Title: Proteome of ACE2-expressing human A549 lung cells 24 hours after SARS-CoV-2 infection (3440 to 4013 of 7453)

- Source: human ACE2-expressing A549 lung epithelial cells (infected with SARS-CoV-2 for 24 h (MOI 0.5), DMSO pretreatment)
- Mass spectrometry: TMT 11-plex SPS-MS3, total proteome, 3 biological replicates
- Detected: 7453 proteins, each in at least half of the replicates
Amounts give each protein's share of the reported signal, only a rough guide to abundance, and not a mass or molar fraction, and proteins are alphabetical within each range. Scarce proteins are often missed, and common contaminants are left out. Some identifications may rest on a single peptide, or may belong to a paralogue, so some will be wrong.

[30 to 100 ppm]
AAMDC [Q9H7C9]; AARS2 [Q5JTZ9]; ABCB1 [P08183]; ABCB8 [Q9NUT2]; ABHD16A [O95870]; ABI1 [Q8IZP0]; ABRAXAS2 [Q15018]; ACAP2 [Q15057]; ACP2 [P11117]; ACP6 [Q9NPH0]; ACSS1 [Q9NUB1]; ADO [Q96SZ5]; AFF3 [P51826]; AFG2B [Q9BVQ7]; AGFG2 [O95081]; AGPAT3 [Q9NRZ7].
AKT1 [P31749]; ALG2 [Q9H553]; AMOT [Q4VCS5]; ANAPC7 [Q9UJX3]; ANO10 [Q9NW15]; ANO6 [Q4KMQ2]; AP2S1 [P53680]; AP3M2 [P53677]; AP4E1 [Q9UPM8]; APLP2 [Q06481]; APTX [Q7Z2E3]; ARHGAP21 [Q5T5U3]; ARHGEF11 [O15085]; ARHGEF16 [Q5VV41]; ARHGEF2 [Q92974]; ARID1B [Q8NFD5].
ARID2 [Q68CP9]; ARL6IP1 [Q15041]; ARL6IP4 [Q66PJ3]; ARL8B [Q9NVJ2]; ARMC6 [Q6NXE6]; ARMCX3 [Q9UH62]; ARPC4 [P59998]; ASAP2 [O43150]; ASCC2 [Q9H1I8]; ATL2 [Q8NHH9]; ATP2C1 [P98194]; ATP5F1EP2 [Q5VTU8]; ATP5ME [P56385]; ATP5PF [P18859]; ATP6V0D1 [P61421]; BABAM1 [Q9NWV8].
BABAM2 [Q9NXR7]; BCL10 [O95999]; BICD1 [Q96G01]; BLOC1S5 [Q8TDH9]; BNIP1 [Q12981]; BORCS5 [Q969J3]; BORCS6 [Q96GS4]; BRAF [P15056]; BRD3 [Q15059]; BRD7 [Q9NPI1]; BUD23 [O43709]; BUD31 [P41223]; CACNA2D1 [P54289]; CAMSAP1 [Q5T5Y3]; CAPN7 [Q9Y6W3]; CARHSP1 [Q9Y2V2].
CASP2 [P42575]; CASP3 [P42574]; CASP6 [P55212]; CASP7 [P55210]; CBLL1 [Q75N03]; CCDC50 [Q8IVM0]; CCDC88C [Q9P219]; CCDC97 [Q96F63]; CCN1 [O00622]; CCNT1 [O60563]; CD14 [P08571]; CD276 [Q5ZPR3]; CD70 [P32970]; CD99 [P14209]; CDC123 [O75794]; CDC26 [Q8NHZ8].
CDC37L1 [Q7L3B6]; CDK7 [P50613]; CDS2 [O95674]; CEBPG [P53567]; CENPI [Q92674]; CHCHD5 [Q9BSY4]; CHD1 [O14646]; CHD8 [Q9HCK8]; CHID1 [Q9BWS9]; CHM [P24386]; CHMP6 [Q96FZ7]; CHMP7 [Q8WUX9]; CIAO2B [Q9Y3D0]; CISD2 [Q8N5K1]; CKS1B [P61024]; CLCN7 [P51798].
CLEC16A [Q2KHT3]; CLGN [O14967]; CLP1 [Q92989]; CLU [P10909]; CNOT11 [Q9UKZ1]; CNOT9 [Q92600]; CNPY4 [Q8N129]; COG1 [Q8WTW3]; COG2 [Q14746]; COG3 [Q96JB2]; COIL [P38432]; COL18A1 [P39060]; COMMD3 [Q9UBI1]; COMMD9 [Q9P000]; COPS7A [Q9UBW8]; CPNE8 [Q86YQ8].
CTSV [O60911]; CTSZ [Q9UBR2]; CTTNBP2NL [Q9P2B4]; CUTA [O60888]; CWC27 [Q6UX04]; CXorf38 [Q8TB03]; CYB5A [P00167]; CYBC1 [Q9BQA9]; CYP20A1 [Q6UW02]; DAPK1 [P53355]; DAPK3 [O43293]; DBT [P11182]; DDX52 [Q9Y2R4]; DHCR24 [Q15392]; DHODH [Q02127]; DHRS11 [Q6UWP2].
DICER1 [Q9UPY3]; DIP2B [Q9P265]; DNAJC10 [Q8IXB1]; DNAJC16 [Q9Y2G8]; DNMBP [Q6XZF7]; DPF2 [Q92785]; DPH1 [Q9BZG8]; DPP7 [Q9UHL4]; DUSP23 [Q9BVJ7]; DYNLT1 [P63172]; ECD [O95905]; EED [O75530]; EEF2K [O00418]; EHHADH [Q08426]; EIF1AD [Q8N9N8]; EIF4E2 [O60573].
EIF4EBP1 [Q13541]; ELP4 [Q96EB1]; EMC4 [Q5J8M3]; EPHX2 [P34913]; ERAP1 [Q9NZ08]; ERCC5 [P28715]; ERI1 [Q8IV48]; EVPL [Q92817]; EXOC3 [O60645]; F11R [Q9Y624]; FAM169A [Q9Y6X4]; FAM98C [Q17RN3]; FARS2 [O95363]; FAS [P25445]; FBXO21 [O94952]; FEZ2 [Q9UHY8].
FIS1 [Q9Y3D6]; FKBP7 [Q9Y680]; FLAD1 [Q8NFF5]; FLYWCH2 [Q96CP2]; FN3K [Q9H479]; FOXK2 [Q01167]; FRG1 [Q14331]; GABARAP [O95166]; GABARAPL1 [Q9H0R8]; GABPA [Q06546]; GALT [P07902]; GATAD2A [Q86YP4]; GATD1 [Q8NB37]; GBA2 [Q9HCG7]; GDAP1 [Q8TB36]; GET3 [O43681].
GGA2 [Q9UJY4]; GHDC [Q8N2G8]; GINS1 [Q14691]; GLDC [P23378]; GNAQ [P50148]; GNG11 [P61952]; GNL1 [P36915]; GOLIM4 [O00461]; GOLPH3L [Q9H4A5]; GOSR2 [O14653]; GPATCH4 [Q5T3I0]; GPATCH8 [Q9UKJ3]; GPX2 [P18283]; GPX8 [Q8TED1]; GSK3B [P49841]; GTF2B [Q00403].
GTF2E1 [P29083]; HABP4 [Q5JVS0]; HDAC6 [Q9UBN7]; HDDC3 [Q8N4P3]; HDHD2 [Q9H0R4]; HERPUD1 [Q15011]; HINT3 [Q9NQE9]; HLA-C [P10321]; HMG20A [Q9NP66]; HMGN3 [Q15651]; HMGN4 [O00479]; HOMER3 [Q9NSC5]; HPF1 [Q9NWY4]; HPS3 [Q969F9]; HPS6 [Q86YV9]; HSD17B7 [P56937].
HSPB8 [Q9UJY1]; IFNGR1 [P15260]; IFT74 [Q96LB3]; IFT81 [Q8WYA0]; IGSF3 [O75054]; IKBKB [O14920]; INTS1 [Q8N201]; INTS7 [Q9NVH2]; IPO11 [Q9UI26]; IPO8 [O15397]; IQSEC2 [Q5JU85]; IRAK2 [O43187]; IRF3 [Q14653]; ISCU [Q9H1K1]; ISOC1 [Q96CN7]; ISY1 [Q9ULR0].
ITCH [Q96J02]; ITGA5 [P08648]; ITPK1 [Q13572]; ITSN1 [Q15811]; ITSN2 [Q9NZM3]; JAGN1 [Q8N5M9]; KAT7 [O95251]; KDSR [Q06136]; KIAA1671 [Q9BY89]; KIF14 [Q15058]; KIF3A [Q9Y496]; KIF3C [O14782]; KIF7 [Q2M1P5]; KTI12 [Q96EK9]; LAGE3 [Q14657]; LAMTOR1 [Q6IAA8].
LEMD2 [Q8NC56]; LEO1 [Q8WVC0]; LLPH [Q9BRT6]; LMBRD2 [Q68DH5]; LPCAT2 [Q7L5N7]; LRRC41 [Q15345]; LRRC57 [Q8N9N7]; LYPLAL1 [Q5VWZ2]; LZTFL1 [Q9NQ48]; MAGED1 [Q9Y5V3]; MAGT1 [Q9H0U3]; MAN1B1 [Q9UKM7]; MAP3K6 [O95382]; MAP4K5 [Q9Y4K4]; MAP7D2 [Q96T17]; MAPK14 [Q16539].
MARK3 [P27448]; MBD1 [Q9UIS9]; MBD2 [Q9UBB5]; MBP [P02686]; MCRIP1 [C9JLW8]; MED14 [O60244]; MED15 [Q96RN5]; MED23 [Q9ULK4]; MED4 [Q9NPJ6]; METTL16 [Q86W50]; METTL3 [Q86U44]; MGRN1 [O60291]; MICALL2 [Q8IY33]; MIEN1 [Q9BRT3]; MIF4GD [A9UHW6]; MLST8 [Q9BVC4].
MMTAG2 [Q9BU76]; MNAT1 [P51948]; MORC2 [Q9Y6X9]; MORF4L1 [Q9UBU8]; MOSPD2 [Q8NHP6]; MRM1 [Q6IN84]; MRPL10 [Q7Z7H8]; MRPL2 [Q5T653]; MRPL32 [Q9BYC8]; MRPL33 [O75394]; MRPL4 [Q9BYD3]; MRPL54 [Q6P161]; MRPL57 [Q9BQC6]; MRPS11 [P82912]; MRPS28 [Q9Y2Q9]; MRTFB [Q9ULH7].
MSH3 [P20585]; MTA3 [Q9BTC8]; MTIF2 [P46199]; MUC5B [Q9HC84]; MXRA7 [P84157]; MYD88 [Q99836]; NACA4P [Q9BZK3]; NADK2 [Q4G0N4]; NAF1 [Q96HR8]; NCALD [P61601]; NDUFA3 [O95167]; NDUFAF5 [Q5TEU4]; NDUFB3 [O43676]; NDUFB8 [O95169]; NDUFS5 [O43920]; NELFCD [Q8IXH7].
NEXN [Q0ZGT2]; NF2 [P35240]; NGDN [Q8NEJ9]; NIP7 [Q9Y221]; NMES1 [Q9C002]; NMT2 [O60551]; NOL4L [Q96MY1]; NOM1 [Q5C9Z4]; NOVA2 [Q9UNW9]; NT5C [Q8TCD5]; NT5C3B [Q969T7]; NUDT16 [Q96DE0]; NUP188 [Q5SRE5]; NUP35 [Q8NFH5]; OGFOD1 [Q8N543]; OR1M1 [Q8NGA1].
ORC2 [Q13416]; OSBPL11 [Q9BXB4]; OSBPL8 [Q9BZF1]; OSBPL9 [Q96SU4]; OSTM1 [Q86WC4]; OTUD6B [Q8N6M0]; OVCA2 [Q8WZ82]; OXSM [Q9NWU1]; P3H1 [Q32P28]; PAAF1 [Q9BRP4]; PACSIN3 [Q9UKS6]; PAIP2 [Q9BPZ3]; PANK4 [Q9NVE7]; PATJ [Q8NI35]; PBRM1 [Q86U86]; PBXIP1 [Q96AQ6].
PCBD2 [Q9H0N5]; PCBP4 [P57723]; PCDHGA3 [Q9Y5H0]; PDCD4 [Q53EL6]; PDP1 [Q9P0J1]; PEF1 [Q9UBV8]; PFDN4 [Q9NQP4]; PFKFB2 [O60825]; PHC2 [Q8IXK0]; PHF2 [O75151]; PHKA1 [P46020]; PHYH [O14832]; PIGK [Q92643]; PIH1D1 [Q9NWS0]; PIK3C3 [Q8NEB9]; PIK3R3 [Q92569].
PITHD1 [Q9GZP4]; PLCD3 [Q8N3E9]; PLD1 [Q13393]; PLEKHA7 [Q6IQ23]; PLEKHG3 [A1L390]; PM20D2 [Q8IYS1]; PMM1 [Q92871]; PNPLA8 [Q9NP80]; POLA2 [Q14181]; POLD2 [P49005]; POLD3 [Q15054]; POLR1C [O15160]; POLR2C [P19387]; POLR2D [O15514]; POLR2G [P62487]; POM121 [Q96HA1].
PPAN [Q9NQ55]; PPIL3 [Q9H2H8]; PPP2R5A [Q15172]; PPP4C [P60510]; PPP6R1 [Q9UPN7]; PRC1 [O43663]; PREPL [Q4J6C6]; PRIM2 [P49643]; PRKAR1B [P31321]; PRKAR2B [P31323]; PRNP [P04156]; PSME4 [Q14997]; PSMG1 [O95456]; PSMG3 [Q9BT73]; PTBP2 [Q9UKA9]; PTK2B [Q14289].
PTP4A1 [Q93096]; PTPN2 [P17706]; PTPRA [P18433]; PTPRF [P10586]; PTTG1IP [P53801]; RAB11FIP5 [Q9BXF6]; RAB32 [Q13637]; RAB8B [Q92930]; RABL3 [Q5HYI8]; RAMAC [Q9BTL3]; RAP2A [P10114]; RAPGEF6 [Q8TEU7]; RASA1 [P20936]; RBCK1 [Q9BYM8]; RBM33 [Q96EV2]; RBM5 [P52756].
RCOR3 [Q9P2K3]; RELB [Q01201]; RGS10 [O43665]; RHOT2 [Q8IXI1]; RICTOR [Q6R327]; RMC1 [Q96DM3]; RNASEH2B [Q5TBB1]; RNF113A [O15541]; RNGTT [O60942]; ROR1 [Q01973]; RPE [Q96AT9]; RPP30 [P78346]; RPRD1A [Q96P16]; RPS19BP1 [Q86WX3]; RPS4Y1 [P22090]; RPS6KB1 [P23443].
RPTOR [Q8N122]; RRAGB [Q5VZM2]; RRM2B [Q7LG56]; RTCA [O00442]; RTF2 [Q9BY42]; RTN3 [O95197]; S100A16 [Q96FQ6]; SACS [Q9NZJ4]; SBNO1 [A3KN83]; SCYL2 [Q6P3W7]; SDHC [Q99643]; SEC61A2 [Q9H9S3]; SEPHS1 [P49903]; SEPTIN10 [Q9P0V9]; SERF2 [P84101]; SERINC1 [Q9NRX5].
SERPINB8 [P50452]; SERPINE1 [P05121]; SETD7 [Q8WTS6]; SF3B6 [Q9Y3B4]; SGCD [Q92629]; SHARPIN [Q9H0F6]; SHOC2 [Q9UQ13]; SHPK [Q9UHJ6]; SIRPA [P78324]; SIX5 [Q8N196]; SLAIN2 [Q9P270]; SLC16A3 [O15427]; SLC25A6 [P12236]; SLC30A5 [Q8TAD4]; SLC35B2 [Q8TB61]; SLC38A10 [Q9HBR0].
SLC39A10 [Q9ULF5]; SLC39A7 [Q92504]; SLC44A1 [Q8WWI5]; SMARCAD1 [Q9H4L7]; SNAP25 [P60880]; SNRPE [P62304]; SNX33 [Q8WV41]; SP3 [Q02447]; SPATA20 [Q8TB22]; SPCS3 [P61009]; SPG7 [Q9UQ90]; SPINT2 [O43291]; SPRYD4 [Q8WW59]; SPRYD7 [Q5W111]; SPTLC2 [O15270]; SQLE [Q14534].
SSNA1 [O43805]; STAMBPL1 [Q96FJ0]; STARD9 [Q9P2P6]; STK4 [Q13043]; STRIP1 [Q5VSL9]; STX12 [Q86Y82]; STX18 [Q9P2W9]; STX3 [Q13277]; STX5 [Q13190]; STX8 [Q9UNK0]; SUMO2 [P61956]; SUPT4H1 [P63272]; SURF2 [Q15527]; SURF4 [O15260]; SUSD2 [Q9UGT4]; SYTL2 [Q9HCH5].
TAB1 [Q15750]; TACC3 [Q9Y6A5]; TAF9 [Q16594]; TAP1 [Q03518]; TAP2 [Q03519]; TAPBP [O15533]; TBC1D17 [Q9HA65]; TBK1 [Q9UHD2]; TCEAL3 [Q969E4]; TCP11L1 [Q9NUJ3]; TGFB2 [P61812]; TGFBR2 [P37173]; THBS1 [P07996]; THG1L [Q9NWX6]; THOC7 [Q6I9Y2]; THSD4 [Q6ZMP0].
TIMM17B [O60830]; TIMM8B [Q9Y5J9]; TIMMDC1 [Q9NPL8]; TM9SF1 [O15321]; TMA16 [Q96EY4]; TMA7 [Q9Y2S6]; TMCO1 [Q9UM00]; TMED1 [Q13445]; TMED8 [Q6PL24]; TMEM11 [P17152]; TMEM165 [Q9HC07]; TMEM230 [Q96A57]; TMEM33 [P57088]; TMOD2 [Q9NZR1]; TMX4 [Q9H1E5]; TNIK [Q9UKE5].
TOM1L2 [Q6ZVM7]; TOX4 [O94842]; TP53BP2 [Q13625]; TP53I11 [O14683]; TPBG [Q13641]; TRAPPC4 [Q9Y296]; TRAPPC8 [Q9Y2L5]; TRMT5 [Q32P41]; TRMT61A [Q96FX7]; TSC22D1 [Q15714]; TSPAN31 [Q12999]; TSPYL1 [Q9H0U9]; TSR3 [Q9UJK0]; TXNDC9 [O14530]; UBE2D3 [P61077]; UBE2E1 [P51965].
UBE2L6 [O14933]; UBE2T [Q9NPD8]; UBQLN4 [Q9NRR5]; UBR2 [Q8IWV8]; UHRF1 [Q96T88]; UHRF2 [Q96PU4]; UNC119 [Q13432]; UPP1 [Q16831]; URB1 [O60287]; URB2 [Q14146]; USP11 [P51784]; USP36 [Q9P275]; UTP23 [Q9BRU9]; UTP3 [Q9NQZ2]; VAMP7 [P51809]; VEZF1 [Q14119].
VIRMA [Q69YN4]; VMP1 [Q96GC9]; VPS25 [Q9BRG1]; VPS28 [Q9UK41]; VPS37A [Q8NEZ2]; VPS51 [Q9UID3]; VTI1B [Q9UEU0]; WASHC3 [Q9Y3C0]; WDR35 [Q9P2L0]; WDR4 [P57081]; WDR6 [Q9NNW5]; WDR75 [Q8IWA0]; XDH [P47989]; XIAP [P98170]; XIRP1 [Q702N8]; XPC [Q01831].
XPO4 [Q9C0E2]; XPR1 [Q9UBH6]; YAP1 [P46937]; YTHDF1 [Q9BYJ9]; ZBED1 [O96006]; ZDHHC5 [Q9C0B5]; ZFP36L1 [Q07352]; ZFPL1 [O95159]; ZMIZ1 [Q9ULJ6]; ZMYM4 [Q5VZL5]; ZNF330 [Q9Y3S2]; ZNF346 [Q9UL40]; ZNF706 [Q9Y5V0]; ZNF830 [Q96NB3].